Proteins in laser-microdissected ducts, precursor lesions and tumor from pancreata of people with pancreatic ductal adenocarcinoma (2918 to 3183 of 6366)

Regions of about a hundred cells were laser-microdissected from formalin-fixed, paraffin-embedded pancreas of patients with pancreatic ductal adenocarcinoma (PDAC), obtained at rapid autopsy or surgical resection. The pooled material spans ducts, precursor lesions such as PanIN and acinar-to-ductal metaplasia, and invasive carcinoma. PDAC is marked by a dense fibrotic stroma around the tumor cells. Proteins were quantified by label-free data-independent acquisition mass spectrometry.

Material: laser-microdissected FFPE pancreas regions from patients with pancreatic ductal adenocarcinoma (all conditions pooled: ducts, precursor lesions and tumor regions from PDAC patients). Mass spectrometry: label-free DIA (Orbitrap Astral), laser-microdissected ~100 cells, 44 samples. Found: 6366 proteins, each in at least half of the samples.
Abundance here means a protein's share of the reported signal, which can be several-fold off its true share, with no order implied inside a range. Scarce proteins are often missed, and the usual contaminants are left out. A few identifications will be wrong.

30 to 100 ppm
* A0A0G2JRQ6, Ig-like domain-containing protein
* AARS2, Alanine--tRNA ligase, mitochondrial [Q5JTZ9]
* AASDHPPT, L-aminoadipate-semialdehyde dehydrogenase-phosphopantetheinyl transferase [Q9NRN7]
* ABHD12, Lysophosphatidylserine lipase ABHD12 [Q8N2K0]
* AGA, N(4)-(beta-N-acetylglucosaminyl)-L-asparaginase [P20933]
* AGPAT1, 1-acyl-sn-glycerol-3-phosphate acyltransferase alpha [Q99943]
* AGPAT5, 1-acyl-sn-glycerol-3-phosphate acyltransferase epsilon [Q9NUQ2]
* AHDC1, Transcription factor Gibbin [Q5TGY3]
* AKAP13, A-kinase anchor protein 13 [Q12802]
* AKAP8L, A-kinase anchor protein 8-like [Q9ULX6]
* AKT2, RAC-beta serine/threonine-protein kinase [P31751]
* ANKHD1, Ankyrin repeat and KH domain-containing protein 1 [Q8IWZ3]
* APOB, Apolipoprotein B-100 [P04114]
* ARHGAP12, Rho GTPase-activating protein 12 [Q8IWW6]
* ARHGEF5, Rho guanine nucleotide exchange factor 5 [Q12774]
* ARL2, ADP-ribosylation factor-like protein 2 [P36404]
* ARMCX3, Armadillo repeat-containing X-linked protein 3 [Q9UH62]
* ASAP2, Arf-GAP with SH3 domain, ANK repeat and PH domain-containing protein 2 [O43150]
* ASB6, Ankyrin repeat and SOCS box protein 6 [Q9NWX5]
* ASPSCR1, Tether containing UBX domain for GLUT4 [Q9BZE9]
* ATL2, Atlastin-2 [Q8NHH9]
* ATP6V1C1, V-type proton ATPase subunit C 1 [P21283]
* ATP8B1, Phospholipid-transporting ATPase IC [O43520]
* ATXN10, Ataxin-10 [Q9UBB4]
* AVL9, Late secretory pathway protein AVL9 homolog [Q8NBF6]
* BAIAP2L1, BAR/IMD domain-containing adapter protein 2-like 1 [Q9UHR4]
* BCKDHB, 2-oxoisovalerate dehydrogenase subunit beta, mitochondrial [P21953]
* C19orf53, Leydig cell tumor 10 kDa protein homolog [Q9UNZ5]
* C1S, Complement C1s subcomponent [P09871]
* C5, Complement C5 [P01031]
* CANT1, Soluble calcium-activated nucleotidase 1 [Q8WVQ1]
* CASP7, Caspase-7 [P55210]
* CCDC12, Coiled-coil domain-containing protein 12 [Q8WUD4]
* CD109, CD109 antigen [Q6YHK3]
* CDK13, Cyclin-dependent kinase 13 [Q14004]
* CDK5, Cyclin-dependent kinase 5 [Q00535]
* CHCHD6, MICOS complex subunit MIC25 [Q9BRQ6]
* CHLSN, Protein cholesin [Q9BRJ6]
* CHORDC1, Cysteine and histidine-rich domain-containing protein 1 [Q9UHD1]
* CHRAC1, Chromatin accessibility complex protein 1 [Q9NRG0]
* CLASP1, CLIP-associating protein 1 [Q7Z460]
* CLCC1, Chloride channel CLIC-like protein 1 [Q96S66]
* CNPY3, Protein canopy homolog 3 [Q9BT09]
* COG1, Conserved oligomeric Golgi complex subunit 1 [Q8WTW3]
* COG4, Conserved oligomeric Golgi complex subunit 4 [Q9H9E3]
* COG6, Conserved oligomeric Golgi complex subunit 6 [Q9Y2V7]
* COL16A1, Collagen alpha-1(XVI) chain [Q07092]
* CORO7, Coronin-7 [P57737]
* CPOX, Oxygen-dependent coproporphyrinogen-III oxidase, mitochondrial [P36551]
* CUL2, Cullin-2 [Q13617]
* CWC15, Spliceosome-associated protein CWC15 homolog [Q9P013]
* CYP20A1, Cytochrome P450 20A1 [Q6UW02]
* CYP4F11, Cytochrome P450 4F11 [Q9HBI6]
* DBR1, Lariat debranching enzyme [Q9UK59]
* DBT, Lipoamide acyltransferase component of branched-chain alpha-keto acid dehydrogenase complex, mitochondrial [P11182]
* DDX54, ATP-dependent RNA helicase DDX54 [Q8TDD1]
* DENND2D, DENN domain-containing protein 2D [Q9H6A0]
* DENND4C, DENN domain-containing protein 4C [Q5VZ89]
* DEPTOR, DEP domain-containing mTOR-interacting protein [Q8TB45]
* DHCR24, Delta(24)-sterol reductase [Q15392]
* DHX16, Pre-mRNA-splicing factor ATP-dependent RNA helicase DHX16 [O60231]
* DHX30, ATP-dependent RNA helicase DHX30 [Q7L2E3]
* DIDO1, Death-inducer obliterator 1 [Q9BTC0]
* DNAAF5, Dynein axonemal assembly factor 5 [Q86Y56]
* DNAJC10, DnaJ homolog subfamily C member 10 [Q8IXB1]
* DOCK6, Dedicator of cytokinesis protein 6 [Q96HP0]
* DOCK7, Dedicator of cytokinesis protein 7 [Q96N67]
* DPH2, 2-(3-amino-3-carboxypropyl)histidine synthase subunit 2 [Q9BQC3]
* DPYD, Dihydropyrimidine dehydrogenase [NADP(+)] [Q12882]
* DRAP1, Dr1-associated corepressor [Q14919]
* EDC3, Enhancer of mRNA-decapping protein 3 [Q96F86]
* EGFR, Epidermal growth factor receptor [P00533]
* EMC6, ER membrane protein complex subunit 6 [Q9BV81]
* EMC7, Endoplasmic reticulum membrane protein complex subunit 7 [Q9NPA0]
* EMG1, Ribosomal RNA small subunit methyltransferase NEP1 [Q92979]
* EPHX2, Bifunctional epoxide hydrolase 2 [P34913]
* ERGIC3, Endoplasmic reticulum-Golgi intermediate compartment protein 3 [Q9Y282]
* EXOC7, Exocyst complex component 7 [Q9UPT5]
* EXOC8, Exocyst complex component 8 [Q8IYI6]
* EXOSC4, Exosome complex component RRP41 [Q9NPD3]
* FAM114A2, Protein FAM114A2 [Q9NRY5]
* FBLN2, Fibulin-2 [P98095]
* FBXO22, F-box only protein 22 [Q8NEZ5]
* FDFT1, Squalene synthase [P37268]
* FIBP, Acidic fibroblast growth factor intracellular-binding protein [O43427]
* FLYWCH2, FLYWCH family member 2 [Q96CP2]
* FUT8, Alpha-(1,6)-fucosyltransferase [Q9BYC5]
* GATAD2A, Transcriptional repressor p66-alpha [Q86YP4]
* GGT1, Glutathione hydrolase 1 proenzyme [P19440]
* GGT5, Glutathione hydrolase 5 proenzyme [P36269]
* GHITM, Growth hormone-inducible transmembrane protein [Q9H3K2]
* GIGYF2, GRB10-interacting GYF protein 2 [Q6Y7W6]
* GIT1, ARF GTPase-activating protein GIT1 [Q9Y2X7]
* GLRX5, Glutaredoxin-related protein 5, mitochondrial [Q86SX6]
* GOLPH3L, Golgi phosphoprotein 3-like [Q9H4A5]
* GPHN, Gephyrin [Q9NQX3]
* GPKOW, G-patch domain and KOW motifs-containing protein [Q92917]
* GRK2, Beta-adrenergic receptor kinase 1 [P25098]
* GSK3A, Glycogen synthase kinase-3 alpha [P49840]
* GTF2F2, General transcription factor IIF subunit 2 [P13984]
* HARS2, Histidine--tRNA ligase, mitochondrial [P49590]
* IFIT3, Interferon-induced protein with tetratricopeptide repeats 3 [O14879]
* IFT27, Intraflagellar transport protein 27 homolog [Q9BW83]
* IGHV6-1, Immunoglobulin heavy variable 6-1 [A0A0B4J1U7]
* INPP1, Inositol polyphosphate 1-phosphatase [P49441]
* INTS1, Integrator complex subunit 1 [Q8N201]
* INTS11, Integrator complex subunit 11 [Q5TA45]
* IRF9, Interferon regulatory factor 9 [Q00978]
* IRGQ, Immunity-related GTPase family Q protein [Q8WZA9]
* ITGA5, Integrin alpha-5 [P08648]
* KDM1A, Lysine-specific histone demethylase 1A [O60341]
* KGD4, Alpha-ketoglutarate dehydrogenase component 4 [P82909]
* L2HGDH, L-2-hydroxyglutarate dehydrogenase, mitochondrial [Q9H9P8]
* LACTB2, Endoribonuclease LACTB2 [Q53H82]
* LAMA4, Laminin subunit alpha-4 [Q16363]
* LARP4B, La-related protein 4B [Q92615]
* LEMD3, Inner nuclear membrane protein Man1 [Q9Y2U8]
* LIG3, DNA ligase 3 [P49916]
* LSG1, Large subunit GTPase 1 homolog [Q9H089]
* LYN, Tyrosine-protein kinase Lyn [P07948]
* MAP1LC3B2/MAP1LC3B, Microtubule-associated protein 1 light chain 3 beta 2 [A6NCE7]
* MAP2K2, Dual specificity mitogen-activated protein kinase kinase 2 [P36507]
* MARK2, Serine/threonine-protein kinase MARK2 [Q7KZI7]
* MATN2, Matrilin-2 [O00339]
* MECR, Enoyl-[acyl-carrier-protein] reductase, mitochondrial [Q9BV79]
* MFF, Mitochondrial fission factor [Q9GZY8]
* MIOS, GATOR2 complex protein MIOS [Q9NXC5]
* MISP3, Uncharacterized protein MISP3 [Q96FF7]
* MMS19, MMS19 nucleotide excision repair protein homolog [Q96T76]
* MOCS3, Adenylyltransferase and sulfurtransferase MOCS3 [O95396]
* MRPL11, Large ribosomal subunit protein uL11m [Q9Y3B7]
* MRPL15, Large ribosomal subunit protein uL15m [Q9P015]
* MRPL22, Large ribosomal subunit protein uL22m [Q9NWU5]
* MRPL41, Large ribosomal subunit protein mL41 [Q8IXM3]
* MRPS31, Small ribosomal subunit protein mS31 [Q92665]
* MRPS7, Small ribosomal subunit protein uS7m [Q9Y2R9]
* MT-ND2, NADH-ubiquinone oxidoreductase chain 2 [P03891]
* MTCH1, Mitochondrial carrier homolog 1 [Q9NZJ7]
* MTHFD1L, Monofunctional C1-tetrahydrofolate synthase, mitochondrial [Q6UB35]
* MTOR, Serine/threonine-protein kinase mTOR [P42345]
* MYD88, Myeloid differentiation primary response protein MyD88 [Q99836]
* MYO7B, Unconventional myosin-VIIb [Q6PIF6]
* NACC1, Nucleus accumbens-associated protein 1 [Q96RE7]
* NAE1, NEDD8-activating enzyme E1 regulatory subunit [Q13564]
* NCK1, SH2/SH3 adapter protein NCK1 [P16333]
* NDUFAF2, NADH dehydrogenase [ubiquinone] 1 alpha subcomplex assembly factor 2 [Q8N183]
* NEK9, Serine/threonine-protein kinase Nek9 [Q8TD19]
* NHERF2, Na(+)/H(+) exchange regulatory cofactor NHE-RF2 [Q15599]
* NIPBL, Nipped-B-like protein [Q6KC79]
* NLE1, Notchless protein homolog 1 [Q9NVX2]
* NLRX1, NLR family member X1 [Q86UT6]
* NMNAT1, Nicotinamide/nicotinic acid mononucleotide adenylyltransferase 1 [Q9HAN9]
* NOC2L, Nucleolar complex protein 2 homolog [Q9Y3T9]
* NOL6, Nucleolar protein 6 [Q9H6R4]
* NOL9, Polynucleotide 5'-hydroxyl-kinase NOL9 [Q5SY16]
* NT5C3A, Cytosolic 5'-nucleotidase 3A [Q9H0P0]
* NT5DC1, 5'-nucleotidase domain-containing protein 1 [Q5TFE4]
* NUDT2, Bis(5'-nucleosyl)-tetraphosphatase [asymmetrical] [P50583]
* NUP43, Nucleoporin Nup43 [Q8NFH3]
* NXF1, Nuclear RNA export factor 1 [Q9UBU9]
* OGT, UDP-N-acetylglucosamine--peptide N-acetylglucosaminyltransferase 110 kDa subunit [O15294]
* OPLAH, 5-oxoprolinase [O14841]
* ORM2, Alpha-1-acid glycoprotein 2 [P19652]
* OS9, Protein OS-9 [Q13438]
* PAIP1, Polyadenylate-binding protein-interacting protein 1 [Q9H074]
* PALM3, Paralemmin-3 [A6NDB9]
* PARP14, Protein mono-ADP-ribosyltransferase PARP14 [Q460N5]
* PARS2, Probable proline--tRNA ligase, mitochondrial [Q7L3T8]
* PCDH1, Protocadherin-1 [Q08174]
* PDE12, 2',5'-phosphodiesterase 12 [Q6L8Q7]
* PDHX, Pyruvate dehydrogenase protein X component, mitochondrial [O00330]
* PDLIM2, PDZ and LIM domain protein 2 [Q96JY6]
* PFDN4, Prefoldin subunit 4 [Q9NQP4]
* PHKB, Phosphorylase b kinase regulatory subunit beta [Q93100]
* PLD3, 5'-3' exonuclease PLD3 [Q8IV08]
* POLR2K, DNA-directed RNA polymerases I, II, and III subunit RPABC4 [P53803]
* PPIE, Peptidyl-prolyl cis-trans isomerase E [Q9UNP9]
* PPP4R3A, Serine/threonine-protein phosphatase 4 regulatory subunit 3A [Q6IN85]
* PPP5C, Serine/threonine-protein phosphatase 5 [P53041]
* PPP6C, Serine/threonine-protein phosphatase 6 catalytic subunit [O00743]
* PPP6R3, Serine/threonine-protein phosphatase 6 regulatory subunit 3 [Q5H9R7]
* PRPF38B, Pre-mRNA-splicing factor 38B [Q5VTL8]
* PRR4, Proline-rich protein 4 [Q16378]
* PTGES2, Prostaglandin E synthase 2 [Q9H7Z7]
* RAB23, Ras-related protein Rab-23 [Q9ULC3]
* RABAC1, Prenylated Rab acceptor protein 1 [Q9UI14]
* RABEP2, Rab GTPase-binding effector protein 2 [Q9H5N1]
* RAP1GDS1, Rap1 GTPase-GDP dissociation stimulator 1 [P52306]
* RASA1, Ras GTPase-activating protein 1 [P20936]
* RBFOX2, RNA binding protein fox-1 homolog 2 [O43251]
* RBM26, RNA-binding protein 26 [Q5T8P6]
* RETSAT, All-trans-retinol 13,14-reductase [Q6NUM9]
* RFC4, Replication factor C subunit 4 [P35249]
* RHOB, Rho-related GTP-binding protein RhoB [P62745]
* RNF20, E3 ubiquitin-protein ligase BRE1A [Q5VTR2]
* RNF31, E3 ubiquitin-protein ligase RNF31 [Q96EP0]
* RNF40, E3 ubiquitin-protein ligase BRE1B [O75150]
* RPL37A, Large ribosomal subunit protein eL43 [P61513]
* RPS6KA1, Ribosomal protein S6 kinase alpha-1 [Q15418]
* RPS6KA4, Ribosomal protein S6 kinase alpha-4 [O75676]
* RREB1, Ras-responsive element-binding protein 1 [Q92766]
* RRP1, Ribosomal RNA processing protein 1 homolog A [P56182]
* RRP9, U3 small nucleolar RNA-interacting protein 2 [O43818]
* RTF1, RNA polymerase-associated protein RTF1 homolog [Q92541]
* RUNX1, Runt-related transcription factor 1 [Q01196]
* RUSF1, RUS family member 1 [Q96GQ5]
* SAP30BP, SAP30-binding protein [Q9UHR5]
* SART1, U4/U6.U5 tri-snRNP-associated protein 1 [O43290]
* SCAF1, Splicing factor, arginine/serine-rich 19 [Q9H7N4]
* SCAF11, Protein SCAF11 [Q99590]
* SCYL1, N-terminal kinase-like protein [Q96KG9]
* SDF2L1, Stromal cell-derived factor 2-like protein 1 [Q9HCN8]
* SEL1L, Protein sel-1 homolog 1 [Q9UBV2]
* SGSM3, Small G protein signaling modulator 3 [Q96HU1]
* SIRT2, NAD-dependent protein deacetylase sirtuin-2 [Q8IXJ6]
* SLC27A3, Long-chain fatty acid transport protein 3 [Q5K4L6]
* SLC9A1, Sodium/hydrogen exchanger 1 [P19634]
* SMAD3, Mothers against decapentaplegic homolog 3 [P84022]
* SMIM20, Small integral membrane protein 20 [Q8N5G0]
* SNX7, Sorting nexin-7 [Q9UNH6]
* SPARC, SPARC [P09486]
* SPATA20, Spermatogenesis-associated protein 20 [Q8TB22]
* SPG21, Maspardin [Q9NZD8]
* SPTBN2, Spectrin beta chain, non-erythrocytic 2 [O15020]
* STAG1, Cohesin subunit SA-1 [Q8WVM7]
* STAM2, Signal transducing adapter molecule 2 [O75886]
* STAT5B, Signal transducer and activator of transcription 5B [P51692]
* STK4, Serine/threonine-protein kinase 4 [Q13043]
* SUPV3L1, ATP-dependent RNA helicase SUPV3L1, mitochondrial [Q8IYB8]
* SVIL, Supervillin [O95425]
* SWAP70, Switch-associated protein 70 [Q9UH65]
* SYAP1, Synapse-associated protein 1 [Q96A49]
* TACC1, Transforming acidic coiled-coil-containing protein 1 [O75410]
* TAOK3, Serine/threonine-protein kinase TAO3 [Q9H2K8]
* TBC1D23, TBC1 domain family member 23 [Q9NUY8]
* TEP1, Telomerase protein component 1 [Q99973]
* TEX10, Testis-expressed protein 10 [Q9NXF1]
* TGOLN2, Trans-Golgi network integral membrane protein 2 [O43493]
* THOC1, THO complex subunit 1 [Q96FV9]
* THOP1, Thimet oligopeptidase [P52888]
* TIMM50, Mitochondrial import inner membrane translocase subunit TIM50 [Q3ZCQ8]
* TMTC3, Protein O-mannosyl-transferase TMTC3 [Q6ZXV5]
* TMUB1, Transmembrane and ubiquitin-like domain-containing protein 1 [Q9BVT8]
* TNS2, Tensin-2 [Q63HR2]
* TOM1L2, TOM1-like protein 2 [Q6ZVM7]
* TRIM47, E3 ubiquitin-protein ligase TRIM47 [Q96LD4]
* TRIM56, E3 ubiquitin-protein ligase TRIM56 [Q9BRZ2]
* TRMT10C, tRNA methyltransferase 10 homolog C [Q7L0Y3]
* TSR1, Pre-rRNA-processing protein TSR1 homolog [Q2NL82]
* TUBGCP2, Gamma-tubulin complex component 2 [Q9BSJ2]
* UBE2R2, Ubiquitin-conjugating enzyme E2 R2 [Q712K3]
* UBL5, Ubiquitin-like protein 5 [Q9BZL1]
* UTP3, Something about silencing protein 10 [Q9NQZ2]
* VPS16, Vacuolar protein sorting-associated protein 16 homolog [Q9H269]
* VPS33A, Vacuolar protein sorting-associated protein 33A [Q96AX1]
* VPS45, Vacuolar protein sorting-associated protein 45 [Q9NRW7]
* VTI1B, Vesicle transport through interaction with t-SNAREs homolog 1B [Q9UEU0]
* WASH6P, WAS protein family homolog 6 [Q9NQA3]
* WIZ, Protein Wiz [O95785]
* XAB2, Pre-mRNA-splicing factor SYF1 [Q9HCS7]
* YIPF4, Protein YIPF4 [Q9BSR8]
* ZC3H14, Zinc finger CCCH domain-containing protein 14 [Q6PJT7]
* ZC3H18, Zinc finger CCCH domain-containing protein 18 [Q86VM9]
* ZMAT2, Zinc finger matrin-type protein 2 [Q96NC0]
* ZNF22, Zinc finger protein 22 [P17026]
* ZPR1, Zinc finger protein ZPR1 [O75312]